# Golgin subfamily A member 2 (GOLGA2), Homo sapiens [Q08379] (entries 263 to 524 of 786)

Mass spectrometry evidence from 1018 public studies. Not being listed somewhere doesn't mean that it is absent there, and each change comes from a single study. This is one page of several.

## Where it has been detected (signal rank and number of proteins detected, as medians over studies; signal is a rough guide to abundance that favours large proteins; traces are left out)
* dental pulp stem cells | no. 1600 of 4400 (1 study)
* PC-3 cells | no. 2000 of 6600 (8 studies, middle half 1900 to 3100)
* iPSC-derived cortical neurons | no. 1800 of 5500 (2 studies, 1700 to 1900)
* A431/CCKBR cells | no. 1400 of 3500 (1 study)
* MCF-7 cells | no. 1700 of 4600 (30 studies, middle half 1200 to 2200)
* colon mucosa | no. 1600 of 4600 (2 studies, 1600 to 1700)
* MKL-1 cells (Homo sapiens with Merkel cell polyomavirus) | no. 1500 of 3900 (1 study)
* placental villi | no. 1400 of 3200 (1 study)
* MRC-5 cells | no. 1700 of 4700 (2 studies, 950 to 2400)
* pancreatic cancer cells | no. 1900 of 6300 (3 studies, 1600 to 1900)
* iPSC-derived myoblasts | no. 1900 of 5700 (1 study)
* EGI-1 cells | no. 1900 of 5800 (1 study)
* HFF-1 cells (Homo sapiens with Human betaherpesvirus 5) | no. 1700 of 5100 (1 study)
* GAMG cells | no. 2000 of 7000 (2 studies, 1800 to 2200)
* prefrontal cortex | no. 2300 of 8500 (1 study)
* A431 cells | no. 2200 of 8000 (2 studies, 1400 to 3000)
* podocytes | no. 1300 of 2700 (2 studies, 1000 to 1500)
* induced pluripotent stem cells | no. 2100 of 7500 (16 studies, middle half 1900 to 2500)
* iPSC-derived macrophages | no. 1800 of 5300 (3 studies, 1500 to 3400)
* SK-N-BE(2) cells (Homo sapiens with Human alphaherpesvirus 3) | no. 1900 of 5600 (1 study)
* C-28/I2 cells | no. 1500 of 3800 (1 study)
* HLE-B3 cells | no. 1700 of 4600 (1 study)
* patient-derived tumoroids | no. 2000 of 6600 (1 study)
* MAST109 cells | no. 2300 of 8700 (1 study)
* double-positive cells | no. 1900 of 5800 (1 study)
* SCC61 cells | no. 1400 of 3300 (1 study)
* MFM223 and MDA-MB-231 cells | no. 2100 of 6900 (1 study)
* HMy2.C1R cells | no. 2200 of 7700 (1 study)
* HBEC3-KT cells | no. 1700 of 4600 (1 study)
* intestinal epithelial cell monolayers | no. 1900 of 5500 (1 study)
* craniopharyngioma | no. 1500 of 3600 (1 study)
* aortic endothelial cells | no. 2000 of 6100 (2 studies, 1800 to 2100)
* retinal pigment epithelium | no. 2100 of 7100 (1 study)
* HSC-6 cells | no. 1400 of 3200 (1 study)
* LX-2 cells | no. 2200 of 7300 (2 studies, 1800 to 2500)
* BJ fibroblasts | no. 1300 of 2500 (1 study)
* HFF-1 cells | no. 1700 of 4700 (4 studies, 1500 to 2700)
* intestinal organoid monolayers (Homo sapiens with microbial community) | no. 2000 of 6300 (1 study)
* SCC-25 cells | no. 1500 of 3300 (1 study)
* SK-OV-3 cells | no. 1700 of 4400 (4 studies, 1300 to 2300)
* myoblasts | no. 1500 of 3400 (1 study)
* DKFZ-BT66 cells | no. 1900 of 5700 (1 study)
* A549 cells | no. 2100 of 6500 (24 studies, middle half 1800 to 2800)
* pancreas | no. 2000 of 6300 (2 studies, 1900 to 2200)
* KM12SM cells | no. 2100 of 6700 (1 study)
* melanoma | no. 2200 of 7300 (3 studies, 1400 to 5100)
* CD4+ T cells | no. 2300 of 7700 (2 studies, 1200 to 3300)
* dermal microvascular endothelial cells | no. 2100 of 6700 (2 studies, 1400 to 2800)
* KCNR cells | no. 2400 of 8700 (1 study)
* MDA-MB-231 cells | no. 1900 of 5100 (27 studies, middle half 1500 to 2200)
* A549 cells (Homo sapiens with Severe acute respiratory syndrome coronavirus 2) | no. 2000 of 6000 (2 studies, 2000 to 2100)
* HPNE cells | no. 1800 of 4900 (1 study)
* neural stem cells | no. 2400 of 8400 (2 studies, 2300 to 2600)
* H9 embryonic stem cells | no. 1800 of 4600 (1 study)
* prostate tumor xenograft | no. 1000 of 1500 (1 study)
* breast tumor | no. 1700 of 4100 (7 studies, 1500 to 2500)
* hippocampus | no. 1900 of 5300 (1 study)
* HL-60 cells | no. 2000 of 5500 (4 studies, 1500 to 2600)
* H460 cells | no. 1800 of 4800 (2 studies, 1300 to 2400)
* Ishikawa cells | no. 1900 of 5400 (2 studies, 1400 to 2500)
* colon | no. 1800 of 4400 (5 studies, 1400 to 2600)
* exocrine pancreas | no. 2000 of 5800 (2 studies, 1900 to 2200)
* OCI-AML3 cells | no. 2100 of 6000 (1 study)
* skin fibroblasts | no. 1800 of 4400 (7 studies, 880 to 2400)
* CA1 region of hippocampus | no. 2000 of 5300 (1 study)
* ovarian tumor | no. 2300 of 7300 (3 studies, 1900 to 2600)
* Mast97 cells | no. 2500 of 8700 (1 study)
* C3A cells | no. 1600 of 3400 (1 study)
* HepG2 cells | no. 2100 of 6200 (19 studies, middle half 1600 to 2400)
* cholangiocytes | no. 2300 of 7500 (1 study)
* bone marrow mesenchymal stromal cells | no. 1900 of 4800 (2 studies, 1500 to 2200)
* AC16 cells | no. 2200 of 6500 (2 studies, 1800 to 2600)
* SH-SY5Y cells | no. 2400 of 7500 (13 studies, middle half 2200 to 2700)
* iPSC-derived astrocytes (Homo sapiens with JC polyomavirus) | no. 2400 of 7600 (1 study)
* RPMI-8226 cells | no. 2100 of 6200 (2 studies, 930 to 3300)
* CuFi-5 cells | no. 1600 of 3700 (1 study)
* AMO-1 cells | no. 1700 of 3900 (2 studies, 1600 to 1900)
* Hep3B2.1-7 cells | no. 2200 of 6600 (1 study)
* SW1990 cells | no. 2300 of 7000 (1 study)
* HT-29 cells | no. 2400 of 7500 (5 studies, 390 to 4500)
* N/TERT keratinocytes | no. 1900 of 4700 (1 study)
* Patu-T cells | no. 1400 of 2800 (1 study)
* U1 cells (Homo sapiens with Human immunodeficiency virus 1) | no. 2200 of 6400 (1 study)
* pluripotent stem cell-derived neurons | no. 1800 of 4100 (1 study)
* colon organoids | no. 2000 of 5400 (2 studies, 1300 to 2800)
* U2OS cells | no. 2300 of 6500 (14 studies, middle half 1700 to 2800)
* DLD-1 cells | no. 1800 of 4200 (8 studies, middle half 1500 to 2000)
* colon goblet cells | no. 2300 of 6800 (1 study)
* A549-ACE2 cells (Homo sapiens with Severe acute respiratory syndrome coronavirus 2) | no. 2100 of 5700 (3 studies, 990 to 2700)
* stem cell-derived cerebral organoids | no. 2100 of 5600 (1 study)
* LS174T cells | no. 1900 of 4700 (2 studies, 1800 to 2100)
* kidney cortex | no. 2200 of 6200 (1 study)
* THP-1 cells | no. 2000 of 5100 (15 studies, middle half 1700 to 2500)
* peripheral blood mononuclear cells | no. 2200 of 6100 (4 studies, 1300 to 3400)
* trophectoderm stem cells | no. 1500 of 3000 (1 study)
* Kasumi-1 cells | no. 2000 of 5200 (2 studies, 1900 to 2200)
* HAP1 cells | no. 2400 of 7100 (11 studies, middle half 1900 to 3500)
* oral squamous cell carcinoma | no. 1900 of 4600 (1 study)
* myotubes | no. 1400 of 2500 (1 study)
* coronary artery smooth muscle cells | no. 1700 of 3600 (2 studies, 1600 to 1800)
* HGEK-16 gingival keratinocytes (Homo sapiens with Aggregatibacter aphrophilus with Aggregatibacter actinomycetemcomitans) | no. 1600 of 3300 (1 study)
* platelets | no. 1700 of 3500 (4 studies, 1400 to 2200)
* OECM-1 cells | no. 2300 of 6700 (1 study)
* HGEK-16 gingival keratinocytes (Homo sapiens with Aggregatibacter aphrophilus) | no. 1700 of 3300 (1 study)
* ovarian carcinoma | no. 1900 of 4400 (1 study)
* cardiac fibroblasts | no. 1400 of 2400 (1 study)
* SW1710 cells | no. 1400 of 2500 (1 study)
* SK-N-BE(2) cells | no. 2300 of 6600 (2 studies, 1700 to 3000)
* KG-1 cells | no. 2200 of 6000 (1 study)
* PLB-985 cells | no. 2200 of 5900 (1 study)
* HCT-15 cells | no. 2200 of 5900 (2 studies, 890 to 3500)
* breast | no. 2200 of 5900 (1 study)
* SNU-423 cells | no. 2400 of 6600 (1 study)
* A549-ACE2 cells | no. 2200 of 5700 (3 studies, 800 to 2700)
* ML-2 cells | no. 2200 of 5800 (1 study)
* peripheral blood leukocytes | no. 1800 of 4100 (1 study)
* primary hepatocytes | no. 2100 of 5400 (2 studies, 1600 to 2600)
* Huh1 cells | no. 2200 of 5900 (2 studies, 1000 to 3400)
* SW620 cells | no. 2400 of 6700 (4 studies, 1900 to 3400)
* DAOY cells | no. 2200 of 5900 (2 studies, 2100 to 2400)
* ACH-3P cells | no. 1500 of 2600 (1 study)
* HGEK-16 gingival keratinocytes | no. 1600 of 3100 (1 study)
* gingival fibroblasts (Homo sapiens with Human alphaherpesvirus 1) | no. 2100 of 5200 (1 study)
* Flp-In 293 cells | no. 2600 of 7700 (1 study)
* blastocyst | no. 2200 of 5800 (1 study)
* NUGC-4 cells | no. 1400 of 2300 (1 study)
* brain microvascular endothelial cells | no. 2000 of 4900 (5 studies, 1700 to 2600)
* amniotic fluid cells | no. 1500 of 2700 (1 study)
* SD-1 cells | no. 2200 of 5700 (1 study)
* HGEK-16 gingival keratinocytes (Homo sapiens with Aggregatibacter actinomycetemcomitans) | no. 1700 of 3300 (1 study)
* U937 cells | no. 2300 of 6100 (4 studies, 1400 to 2800)
* peripheral blood AML blasts | no. 2200 of 5500 (1 study)
* femoral artery | no. 1800 of 3600 (1 study)
* skin organoid epidermis | no. 2500 of 7100 (1 study)
* olfactory neuroepithelial cells | no. 1600 of 2900 (1 study)
* WPMY-1 cells | no. 1600 of 3100 (1 study)
* Tig120 fibroblasts | no. 1700 of 3500 (1 study)
* VL-17A cells | no. 2300 of 6100 (1 study)
* low-density neutrophils | no. 1700 of 3200 (1 study)
* H1944 cells | no. 1500 of 2700 (1 study)
* UT-7 cells | no. 2300 of 5900 (1 study)
* THP-1 cells (Homo sapiens with Mycobacterium marinum) | no. 1600 of 3100 (1 study)
* IMR-90 cells | no. 2600 of 7500 (1 study)
* jejunal enterocytes | no. 2300 of 6200 (1 study)
* DKFZ-BT40 cells | no. 2300 of 5600 (1 study)
* HUVEC-CS cells | no. 2300 of 5900 (1 study)
* keratinocytes | no. 2000 of 4200 (4 studies, 1100 to 2200)
* MNT-1 cells | no. 2300 of 5800 (2 studies, 1100 to 3500)
* SW480 cells | no. 2500 of 6900 (7 studies, 1100 to 3300)
* 92-1 cells | no. 1600 of 2900 (1 study)
* NB4 cells | no. 2300 of 6000 (1 study)
* HEK293T cells | no. 2300 of 5800 (33 studies, middle half 1600 to 3000)
* pleura | no. 2200 of 5500 (1 study)
* tumor pericytes | no. 2300 of 5600 (1 study)
* A549 cells (Homo sapiens with Influenza A virus) | no. 2500 of 7100 (4 studies, 1700 to 2800)
* nasal epithelium ALI culture (Homo sapiens with Severe acute respiratory syndrome coronavirus 2) | no. 2000 of 4300 (1 study)
* HEL92.1.7 cells | no. 2300 of 5800 (1 study)
* lung | no. 2300 of 5800 (5 studies, 2000 to 3100)
* HPAF-II cells | no. 2100 of 4900 (1 study)
* peripheral blood leukemia cells | no. 2300 of 5600 (3 studies, 2200 to 2300)
* colorectal adenoma | no. 2200 of 5200 (2 studies, 2100 to 2300)
* BxPC-3 cells | no. 1800 of 3400 (2 studies)
* HCC1937 cells | no. 1900 of 4100 (1 study)
* neutrophils | no. 1700 of 2900 (4 studies, 360 to 2800)
* dermal fibroblasts | no. 2200 of 5300 (10 studies, middle half 1600 to 2700)
* iPSC-derived dopaminergic neurons | no. 2900 of 8800 (1 study)
* myospheres | no. 1500 of 2500 (1 study)
* LPS141 cells | no. 2500 of 6600 (1 study)
* nasal epithelium ALI culture | no. 2000 of 4300 (1 study)
* RPE1 cells | no. 2100 of 4600 (3 studies, 1600 to 3000)
* iPSC-derived neurons | no. 2500 of 6800 (6 studies, 2100 to 3400)
* breast cell lines | no. 1500 of 2300 (1 study)
* OCI-AML5 cells | no. 2400 of 5900 (1 study)
* MM.1S cells | no. 2400 of 5900 (7 studies, 1400 to 3200)
* EOL-1 cells | no. 2400 of 5900 (1 study)
* hepatocytes | no. 2100 of 4500 (5 studies, 1500 to 2800)
* lung tumor | no. 2100 of 4700 (5 studies, 1100 to 4900)
* EA.hy926 cells | no. 2800 of 7900 (2 studies, 2100 to 3400)
* HCT116 cells | no. 2400 of 6000 (24 studies, middle half 2200 to 2800)
* HFF-1 cells (Homo sapiens with Monkeypox virus) | no. 1700 of 3000 (1 study)
* A375 cells | no. 2400 of 6000 (12 studies, middle half 2200 to 2900)
* OVCAR-8 cells | no. 2500 of 6300 (2 studies, 960 to 4100)
* cervical squamous cell carcinoma cells | no. 2500 of 6300 (1 study)
* OCI-AML2 cells | no. 2300 of 5200 (2 studies, 2100 to 2400)
* cardiac organoids | no. 2300 of 5100 (2 studies, 2200 to 2300)
* SKM-1 cells | no. 2500 of 6000 (1 study)
* SaOS-2 cells | no. 2700 of 7000 (1 study)
* lymphoma cell lines | no. 3000 of 9100 (1 study)
* lung microvascular endothelial cells | no. 2200 of 4600 (1 study)
* MOLM-13 cells | no. 2400 of 5800 (3 studies, 2000 to 2600)
* iPS cells | no. 2000 of 3800 (4 studies, 1700 to 2400)
* SW1463 cells | no. 3000 of 8600 (1 study)
* kidney | no. 1900 of 3400 (4 studies, 1000 to 2500)
* circulating osteoprogenitor cells | no. 1700 of 2900 (1 study)
* adrenal gland | no. 2700 of 6900 (2 studies, 2300 to 3100)
* H1975 cells | no. 1800 of 3000 (1 study)
* esophageal epithelium | no. 1600 of 2500 (1 study)
* intrahepatic cholangiocarcinoma cell lines | no. 1700 of 2700 (1 study)
* neural progenitor cells | no. 2600 of 6500 (4 studies, 590 to 3200)
* thyroid gland | no. 2100 of 4100 (2 studies, 1800 to 2400)
* A2780 cells | no. 2800 of 7300 (3 studies, 2700 to 3300)
* NCI-H838 cells | no. 1800 of 3100 (1 study)
* iris | no. 1700 of 2800 (1 study)
* kidney tubules | no. 2300 of 5000 (1 study)
* SET-2 cells | no. 2500 of 5900 (1 study)
* KG-1a cells | no. 2500 of 6000 (1 study)
* BLM cells | no. 2900 of 7700 (1 study)
* LNCaP AI cells | no. 2700 of 6700 (1 study)
* HepAD38 cells | no. 2200 of 4400 (1 study)
* OE33 cells | no. 2200 of 4600 (2 studies, 2200 to 2300)
* LGG275 astrocytoma cells | no. 2400 of 5300 (1 study)
* low-grade serous ovarian cancer cells | no. 1900 of 3400 (1 study)
* MIA PaCa-2 cells | no. 2600 of 6100 (8 studies, middle half 2100 to 3400)
* stem cell-derived islets | no. 2300 of 4700 (1 study)
* pancreatic tumor epithelium | no. 1900 of 3200 (1 study)
* RCC4 cells | no. 2600 of 6300 (1 study)
* paraganglioma | no. 2000 of 3500 (1 study)
* Panc-1 cells | no. 2800 of 6800 (4 studies, 2000 to 3400)
* PeTa cells | no. 2000 of 3700 (1 study)
* NCI-H292 cells | no. 2600 of 6000 (1 study)
* pluripotent stem cells | no. 2500 of 5600 (1 study)
* MKN45 cells | no. 1600 of 2400 (1 study)
* HPDE cells | no. 1700 of 2500 (1 study)
* RMG-1 cells | no. 1700 of 2500 (1 study)
* H1792 cells | no. 1800 of 2900 (1 study)
* SK-MEL-2 cells | no. 2700 of 6600 (1 study)
* HEK293 cells | no. 2800 of 7100 (31 studies, middle half 2000 to 3900)
* skin | no. 2000 of 3600 (8 studies, middle half 1600 to 2200)
* OV81.2 cells | no. 2900 of 7200 (1 study)
* AML blasts | no. 2600 of 5800 (2 studies, 2300 to 2900)
* SKOV3-IP1 cells | no. 2700 of 6300 (1 study)
* skin-derived mast cells | no. 2200 of 4100 (1 study)
* MV4-11 cells | no. 2900 of 7000 (4 studies, 2100 to 3300)
* SIG-M5 cells | no. 2600 of 5800 (1 study)
* NBL-S cells | no. 2200 of 3900 (1 study)
* jejunal mucosa | no. 2800 of 6400 (1 study)
* endothelial colony forming cells | no. 3200 of 8300 (1 study)
* A549-ACE2 cells (Homo sapiens with Severe acute respiratory syndrome-related coronavirus) | no. 2600 of 5700 (1 study)
* SiHa cells (Homo sapiens with Human papillomavirus type 16) | no. 2200 of 3900 (1 study)
* A375R cells | no. 2600 of 5600 (1 study)
* NCI-H1975 cells | no. 3100 of 7900 (1 study)
* colon cancer cells | no. 2700 of 6100 (1 study)
* Merkel cell carcinoma xenograft tumor (Homo sapiens with Mus musculus) | no. 3600 of 11000 (1 study)
* NIH:OVCAR-3 cells | no. 2500 of 4900 (1 study)
* MDA-MB-415 cells | no. 2200 of 4000 (1 study)
* A549 cells (Homo sapiens with Influenza B virus) | no. 2600 of 5300 (1 study)
* QBI-293 cells | no. 2900 of 7000 (1 study)
* Capan-2 cells | no. 2500 of 4900 (1 study)
* transplanted colon organoids | no. 2400 of 4700 (1 study)
* brainstem organoids | no. 1900 of 3000 (1 study)
* monocyte-derived mature dendritic cells | no. 2200 of 3900 (1 study)
* SNU-387 cells | no. 2800 of 6300 (2 studies)
* monocytes | no. 2200 of 3900 (1 study)
* iPSC-derived midbrain progenitor cells | no. 2900 of 6700 (1 study)
* CD34+ bone marrow cells | no. 2300 of 4100 (1 study)
* Ramos cells | no. 2700 of 5500 (4 studies, 1800 to 2800)
* RS4;11 cells | no. 2700 of 5800 (1 study)
* skin tumor | no. 2900 of 6500 (1 study)
* jejunal enteroids | no. 2900 of 6700 (1 study)
* MelJuSo cells | no. 2900 of 6700 (1 study)
* macrophages | no. 2200 of 3900 (1 study)
* umbilical vein endothelial cells | no. 2700 of 5600 (4 studies, 1100 to 3700)